CE 18:1

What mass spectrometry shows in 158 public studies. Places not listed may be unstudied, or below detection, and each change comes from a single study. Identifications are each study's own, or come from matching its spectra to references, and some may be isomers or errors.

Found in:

blood plasma (Homo sapiens): 24 studies
liver (Mus musculus): 15 studies
blood plasma (Mus musculus): 13 studies
blood serum (Homo sapiens): 6 studies
feces (Homo sapiens): 5 studies
bone marrow-derived macrophages (Mus musculus): 4 studies
blood plasma (Rattus norvegicus): 4 studies
heart (Mus musculus): 3 studies
kidney (Mus musculus): 3 studies
sciatic nerve (Mus musculus): 3 studies
breast cancer cell lines (Homo sapiens): 2 studies
kidney cancer cell lines (Homo sapiens): 2 studies
liver cancer cell lines (Homo sapiens): 2 studies
prostate cancer cell lines (Homo sapiens): 2 studies
stomach cancer cell lines (Homo sapiens): 2 studies
thyroid cancer cells (Homo sapiens): 2 studies
urinary tract cancer cells (Homo sapiens): 2 studies
HEK293 cells (Homo sapiens): 2 studies
Huh-7 Lok cells (Homo sapiens): 2 studies
liver (Homo sapiens): 2 studies
MIA PaCa-2 cells (Homo sapiens): 2 studies
Hep3B cells (Homo sapiens): 2 studies
brain (Mus musculus): 2 studies
ear skin (Mus musculus): 2 studies
feces (Mus musculus): 2 studies
retina (Mus musculus): 2 studies
cecal contents (Mus musculus): 2 studies
olfactory bulb (Mus musculus): 2 studies
liver tumor (Mus musculus): 2 studies
blood serum (Mus musculus): 2 studies
feces (microbial community with Homo sapiens): 2 studies
eggs (Aedes albopictus): 1 study
blood plasma (Bos taurus): 1 study
follicular fluid (Bos taurus): 1 study
blood serum (Bos taurus): 1 study
duodenum (Canis lupus familiaris): 1 study
ileum (Canis lupus familiaris): 1 study
blood plasma (Canis lupus familiaris): 1 study
17CM98 cells (Canis lupus familiaris): 1 study
Abram cells (Canis lupus familiaris): 1 study
Angus cells (Canis lupus familiaris): 1 study
Bliley cells (Canis lupus familiaris): 1 study
C2 cells (Canis lupus familiaris): 1 study
CML10C2 cells (Canis lupus familiaris): 1 study
CML6M cells (Canis lupus familiaris): 1 study
CMT12 cells (Canis lupus familiaris): 1 study
CMT27 cells (Canis lupus familiaris): 1 study
CTAC cells (Canis lupus familiaris): 1 study
D17 cells (Canis lupus familiaris): 1 study
DH82 cells (Canis lupus familiaris): 1 study
Den-HSA cells (Canis lupus familiaris): 1 study
Gracie cells (Canis lupus familiaris): 1 study
HMPOS cells (Canis lupus familiaris): 1 study
Kinsey cells (Canis lupus familiaris): 1 study
Moresco cells (Canis lupus familiaris): 1 study
OS24 cells (Canis lupus familiaris): 1 study
OSA8 cells (Canis lupus familiaris): 1 study
SB cells (Canis lupus familiaris): 1 study
STSA-1 cells (Canis lupus familiaris): 1 study
Tyler1 cells (Canis lupus familiaris): 1 study
Yamane cells (Canis lupus familiaris): 1 study
head (Drosophila melanogaster): 1 study
whole body (Haemonchus contortus): 1 study
autonomic ganglia cancer cell lines (Homo sapiens): 1 study
biliary tract cancer cell lines (Homo sapiens): 1 study
bone cancer cell lines (Homo sapiens): 1 study
central nervous system cancer cell lines (Homo sapiens): 1 study
endometrium cancer cell lines (Homo sapiens): 1 study
haematopoietic and lymphoid cancer cell lines (Homo sapiens): 1 study
large intestine cancer cell lines (Homo sapiens): 1 study
lung cancer cell lines (Homo sapiens): 1 study
esophagus cancer cell lines (Homo sapiens): 1 study
ovary cancer cell lines (Homo sapiens): 1 study
pancreas cancer cell lines (Homo sapiens): 1 study
pleura cancer cell lines (Homo sapiens): 1 study
salivary gland cancer cell lines (Homo sapiens): 1 study
skin cancer cell lines (Homo sapiens): 1 study
soft tissue cancer cell lines (Homo sapiens): 1 study
upper aerodigestive tract cancer cell lines (Homo sapiens): 1 study
MDA-MB-468 cells (Homo sapiens): 1 study
SKOV3IP1 cells (Homo sapiens): 1 study
urine (Homo sapiens): 1 study
bronchoalveolar lavage fluid (Homo sapiens): 1 study
Huh7 cells (Homo sapiens): 1 study
GSC 8-11 cells (Homo sapiens): 1 study
pancreatic cyst fluid (Homo sapiens): 1 study
skeletal muscle (Homo sapiens): 1 study
muscle (Homo sapiens): 1 study
AML cell lines (Homo sapiens): 1 study
B-cell ALL cell lines (Homo sapiens): 1 study
B-cell lymphoma cell lines (Homo sapiens): 1 study
CML cell lines (Homo sapiens): 1 study
Ewing sarcoma cell lines (Homo sapiens): 1 study
T-cell ALL cell lines (Homo sapiens): 1 study
T-cell lymphoma cell lines (Homo sapiens): 1 study
bile duct cancer cell lines (Homo sapiens): 1 study
chondrosarcoma cell lines (Homo sapiens): 1 study
colorectal cancer cell lines (Homo sapiens): 1 study
endometrial cancer cell lines (Homo sapiens): 1 study
esophageal cancer cell lines (Homo sapiens): 1 study
giant cell tumor cells (Homo sapiens): 1 study
glioma cells (Homo sapiens): 1 study
other leukemia cell lines (Homo sapiens): 1 study
NSCLC cell lines (Homo sapiens): 1 study
small cell lung cancer cells (Homo sapiens): 1 study
Burkitt lymphoma cell lines (Homo sapiens): 1 study
diffuse large B-cell lymphoma cell lines (Homo sapiens): 1 study
Hodgkin lymphoma cell lines (Homo sapiens): 1 study
medulloblastoma cell lines (Homo sapiens): 1 study
melanoma cell lines (Homo sapiens): 1 study
mesothelioma cell lines (Homo sapiens): 1 study
multiple myeloma cells (Homo sapiens): 1 study
neuroblastoma cell lines (Homo sapiens): 1 study
osteosarcoma cell lines (Homo sapiens): 1 study
ovarian cancer cell lines (Homo sapiens): 1 study
pancreatic cancer cell lines (Homo sapiens): 1 study
soft tissue sarcoma cells (Homo sapiens): 1 study
upper aerodigestive cancer cells (Homo sapiens): 1 study
K562 cells (Homo sapiens): 1 study
tongue (Homo sapiens): 1 study
CD4+ T cells (Homo sapiens): 1 study
breast milk (Homo sapiens): 1 study
subcutaneous adipose tissue (Homo sapiens): 1 study
visceral adipose tissue (Homo sapiens): 1 study
jejunum lumen (Homo sapiens): 1 study
prostate (Homo sapiens): 1 study
22Rv1 cells (Homo sapiens): 1 study
BE(2) cells (Homo sapiens): 1 study
CHLA-122 cells (Homo sapiens): 1 study
CHLA-15 cells (Homo sapiens): 1 study
bone (Homo sapiens): 1 study
adipose stem cells (Homo sapiens): 1 study
stool (Homo sapiens): 1 study
HEK293T cells (Homo sapiens): 1 study
superior frontal grey matter (Homo sapiens): 1 study
superior parietal grey matter (Homo sapiens): 1 study
superior parietal white matter (Homo sapiens): 1 study
thyroid (Homo sapiens): 1 study
A375 cells (Homo sapiens): 1 study
hippocampus (Homo sapiens): 1 study
umbilical cord blood plasma (Homo sapiens): 1 study
aortic valve (Homo sapiens): 1 study
U2OS cells (Homo sapiens): 1 study
MCF-7 cells (Homo sapiens): 1 study
T-47D cells (Homo sapiens): 1 study
A549 cells (Homo sapiens): 1 study
iPSC-derived microglia (Homo sapiens): 1 study
PANC-1 cells (Homo sapiens): 1 study
frontal cortex (Homo sapiens): 1 study
blood (Homo sapiens): 1 study
HT-1080 cells (Homo sapiens): 1 study
microglia (Homo sapiens): 1 study
C2C12 cells (Mus musculus): 1 study
adrenal gland (Mus musculus): 1 study
brown adipose tissue (Mus musculus): 1 study
eye (Mus musculus): 1 study
small intestine (Mus musculus): 1 study
testis (Mus musculus): 1 study
dorsal root ganglion (Mus musculus): 1 study
macrophages (Mus musculus): 1 study
skeletal muscle (Mus musculus): 1 study
cecum (Mus musculus): 1 study
cecum (Mus musculus with Bacteroides thetaiotaomicron): 1 study
entorhinal cortex (Mus musculus): 1 study
primary visual cortex (Mus musculus): 1 study
lung airways (Mus musculus): 1 study
cerebellum (Mus musculus): 1 study
hypothalamus (Mus musculus): 1 study
thalamus (Mus musculus): 1 study
basal ganglia (Mus musculus): 1 study
blood serum (Mus musculus with Toxoplasma gondii): 1 study
bone marrow myeloid cells (Mus musculus): 1 study
heart ventricle (Mus musculus): 1 study
mPDAC1 cells (Mus musculus): 1 study
pancreatic cancer cells (Mus musculus): 1 study
cerebral cortex (Mus musculus): 1 study
CD4+ T cells (Mus musculus): 1 study
portal vein plasma (Mus musculus): 1 study
microglia (Mus musculus): 1 study
cortex (Mus musculus): 1 study
white adipose tissue (Myotis lucifugus): 1 study
leaf (Ocimum basilicum): 1 study
supraspinatus muscle (Rattus norvegicus): 1 study
distal colon (Rattus norvegicus): 1 study
colon (Rattus norvegicus): 1 study
intestinal neoplasm (Rattus norvegicus): 1 study
blood serum (Rattus norvegicus): 1 study
kidney (Rattus norvegicus): 1 study
lung (Rattus norvegicus): 1 study
liver (Rattus norvegicus): 1 study

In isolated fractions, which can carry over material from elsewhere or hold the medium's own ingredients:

frontal cortex, extracellular vesicles (Homo sapiens): 2 studies
corpus luteum, lipid droplets (Bos taurus): 1 study
blood plasma, HDL (Homo sapiens): 1 study
skeletal muscle, mitochondria (Homo sapiens): 1 study
SH-SY5Y cells, endolysosomes (Homo sapiens): 1 study
blood plasma, lipoprotein fractions (Mus musculus): 1 study
kidney cortex, mitochondria (Rattus norvegicus): 1 study
cultured cells, culture medium (Veillonella parvula): 1 study

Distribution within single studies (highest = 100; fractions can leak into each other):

Mus musculus: olfactory bulb 100, thalamus 27, hypothalamus 17, cerebellum 11, down to medulla 3

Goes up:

fibrotic vs mildly diseased section [tricuspid aortic valve tissue from female patients with fibro-calcific aortic valve disease]: 3.4x (n=6)
calcific vs mildly diseased section [tricuspid aortic valve tissue from female patients with fibro-calcific aortic valve disease]: 3.3x (n=6)
calcific vs mildly diseased section [tricuspid aortic valve tissue from male patients with fibro-calcific aortic valve disease]: 2x (n=8)
calcific vs mildly diseased section [bicuspid aortic valve tissue from female patients with fibro-calcific aortic valve disease]: 4.7x (n=4)
calcific vs mildly diseased section [bicuspid aortic valve tissue from male patients with fibro-calcific aortic valve disease]: 2.9x (n=4)
high-fat diet vs control diet, at 24 weeks [blood plasma of male C57BL/6 mice]: 1.7x (n=8)
Toxoplasma gondii infection (7 weeks) vs uninfected [serum of adult male C57BL/6 mice]: 1.9x (n=8)
TgLC vs TgL mice after tamoxifen, both fasted [serum of adult mice]: 1.8x (n=4)
acetylated LDL preload vs untreated [bone marrow-derived macrophages from male C57BL/6J mice]: 310x (n=4)
TLR3 ligand (48 h) vs untreated [bone marrow-derived macrophages from male C57BL/6J mice]: 34x (n=4)
TLR4 ligand (48 h) vs untreated [bone marrow-derived macrophages from male C57BL/6J mice]: 29x (n=4)
TLR3 ligand (48 h) vs no ligand, both preloaded with acetylated LDL [bone marrow-derived macrophages from male C57BL/6J mice]: 1.6x (n=4)
TLR2 ligand (24 h) vs untreated [bone marrow-derived macrophages differentiated in culture from C57BL/6J mice]: 1.6x (n=4)
TLR3 ligand (24 h) vs untreated [bone marrow-derived macrophages differentiated in culture from C57BL/6J mice]: 26x (n=4)
TLR4 ligand (24 h) vs untreated [bone marrow-derived macrophages differentiated in culture from C57BL/6J mice]: 9.6x (n=4)
TLR7 ligand (24 h) vs untreated [bone marrow-derived macrophages differentiated in culture from C57BL/6J mice]: 2.7x (n=4); this study has 5 more such comparisons
TLR3 ligand (48 h) vs untreated, wild type [bone marrow-derived macrophages from C57BL/6J mice]: 25x (n=3)
TLR4 ligand (48 h) vs untreated, wild type [bone marrow-derived macrophages from C57BL/6J mice]: 9.8x (n=4)
TLR3 ligand (48 h) vs untreated, TRIF knockout [bone marrow-derived macrophages from C57BL/6J mice]: 3.1x (n=4)
TLR3 ligand (48 h) vs untreated [bone marrow-derived macrophages from C57BL/6J mice]: 57x (n=4)
TLR4 ligand (48 h) vs untreated [bone marrow-derived macrophages from C57BL/6J mice]: 12x (n=4)
TLR7 ligand (48 h) vs untreated [bone marrow-derived macrophages from C57BL/6J mice]: 8.9x (n=4)
TLR9 ligand (48 h) vs untreated [bone marrow-derived macrophages from C57BL/6J mice]: 3.1x (n=4)
TLR4 ligand (48 h) vs untreated, in MyD88 knockout [bone marrow-derived macrophages from C57BL/6J mice]: 3.5x (n=4)
interferon-gamma vs untreated [bone marrow-derived macrophages from C57BL/6J mice, wild-type]: 5.9x (n=4)
TLR3 ligand vs untreated [bone marrow-derived macrophages from C57BL/6J mice, wild-type]: 26x (n=4)
TLR4 ligand vs untreated [bone marrow-derived macrophages from C57BL/6J mice, wild-type]: 7.7x (n=4)
TLR4 ligand plus interferon-gamma vs untreated [bone marrow-derived macrophages from C57BL/6J mice, wild-type]: 23x (n=4)
TLR4 ligand plus interferon-gamma vs untreated, in IFNAR knockout cells [bone marrow-derived macrophages from C57BL/6J mice, IFNAR knockout]: 3.8x (n=4)
high-fat diet (placebo water) vs chow diet [cecal contents of 129S1/SvImJ mice]: 2.5x (n=4)
high-fat diet (placebo water) vs chow diet [cecal contents of 129S6/SvEvTac mice]: 3.2x (n=4)
Crohn's disease vs non-IBD controls [human stool samples]: 4.4x (n=56)
colorectal cancer vs healthy controls [human feces]: 3.1x (n=30)
oleic acid (24 h) vs basal medium, in wild-type PNPLA3 cells [human Hep3B cells expressing wild-type PNPLA3]: 1.6x (n=12)
oleic acid (24 h) vs basal medium, in PNPLA3(I148M) cells [human Hep3B cells expressing PNPLA3(I148M)]: 1.5x (n=12)
myriocin vs no myriocin, both on cis-fatty-acid high-fat diet [liver of Ldlr-/- mice]: 1.6x (n=10)
myriocin vs no myriocin, both on trans-fatty-acid high-fat diet [liver of Ldlr-/- mice]: 2x (n=10)
giredestrant plus palbociclib (7 days) vs DMSO [human MCF-7 breast cancer cells]: 2.1x (n=4)
high cholesterol/high fat diet vs normal diet, both wild type [thioglycollate-elicited peritoneal macrophages of male mice]: 16x (n=9)
high cholesterol/high fat diet vs normal diet, both Ldlr knockout [thioglycollate-elicited peritoneal macrophages of male mice]: 3.5x (n=9)
Ldlr knockout vs wild type, both on normal diet [thioglycollate-elicited peritoneal macrophages of male mice]: 6.4x (n=9)
Ldlr knockout vs wild type, both on high cholesterol/high fat diet [thioglycollate-elicited peritoneal macrophages of male mice]: 1.5x (n=9)
FTD with GRN mutation vs controls [postmortem superior frontal white matter of human brain]: 7.3x (n=6)
10 days after rotator cuff tear vs before tear [left supraspinatus muscle of rats]: 4.2x (n=5)
30 days after rotator cuff tear vs before tear [left supraspinatus muscle of rats]: 2.8x (n=5)
palbociclib (200 nM, 7 days) vs DMSO [human T-47D breast cancer cells]: 2.9x (n=4)
giredestrant plus palbociclib (7 days) vs DMSO [human T-47D breast cancer cells]: 2.6x (n=4)
dimerizer (24 h) vs untreated [human U2OS osteosarcoma cells expressing Dmr-PERK]: 1.8x (n=3)

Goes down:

cirrhosis vs normal liver histology [blood plasma from adult patients undergoing surgery]: 1.7x (n=20)
SCD inhibitor CAY10566 vs vehicle, both on low oleic acid diet [blood plasma of B16F10 melanoma-bearing C57BL/6 mice]: 3.4x (n=6)
after meal vs before meal, high-fat diet [blood plasma of rats fed a high-fat diet]: 1.5x (n=10)
TLR2 ligand (48 h) vs untreated [bone marrow-derived macrophages from male C57BL/6J mice]: 1.7x (n=4)
TLR4 ligand vs untreated, in IFNAR knockout cells [bone marrow-derived macrophages from C57BL/6J mice, IFNAR knockout]: 3.9x (n=4)
LPS plus IFNγ vs untreated [bone marrow-derived macrophages from mice]: 2.6x (n=4)
3 months after delivery vs at delivery [breast milk of lactating women]: 4.9x (n=44)
Spade vs wild type at 8 weeks [ear skin of mice at 8 weeks of age]: 4.3x (n=4)
Spade vs wild type at 10 weeks [ear skin of mice at 10 weeks of age]: 3x (n=3)
vegan diet vs omnivore diet [stool of healthy adult volunteers]: 2.2x (n=8)
neuronal human alpha-synuclein expression vs control [heads of adult Drosophila melanogaster]: 1.8x (n=3)
1000 nM methotrexate (24 h) vs vehicle [human K562 cells]: 1.7x (n=10)
trans-fatty-acid vs cis-fatty-acid high-fat diet [liver of Ldlr-/- mice]: 1.9x (n=10)
lipid-depleted vs lipid-replete serum, in RPMI [KrasG12D; Trp53-null mouse pancreatic ductal adenocarcinoma cells (mPDAC1) cultured in RPMI-1640]: 12x (n=3)
lipid-depleted vs lipid-replete serum, in TIFM [KrasG12D; Trp53-null mouse pancreatic ductal adenocarcinoma cells (mPDAC1) cultured in TIFM]: 1.5x (n=3)
3 days after induction of differentiation vs preadipocytes [primary human subcutaneous white preadipocytes expanded in culture and differentiated into adipocytes]: 3.3x (n=3)
GNB1 siRNA knockdown vs negative control siRNA [differentiated human subcutaneous adipocytes from cultured primary preadipocytes]: 1.9x (n=3)
giredestrant (1 nM, 7 days) vs DMSO [human T-47D breast cancer cells]: 2.4x (n=4)

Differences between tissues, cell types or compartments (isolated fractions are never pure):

olfactory bulb vs cerebral cortex [brain regions of 92-week-old wild-type C57BL/6N mice]: 23x higher (n=15)